spcs1 (Signal peptidase complex subunit 1) in Danio rerio

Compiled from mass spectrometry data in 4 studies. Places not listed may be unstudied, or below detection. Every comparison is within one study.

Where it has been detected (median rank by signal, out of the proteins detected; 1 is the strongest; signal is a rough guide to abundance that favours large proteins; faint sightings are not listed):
larval trunk [no. 1900 of 5700 (1 study)]
PAC2 cells [no. 2000 of 6400 (1 study)]
embryo [no. 2300 of 3800 (1 study)]
sperm [no. 2900 of 4700 (1 study)]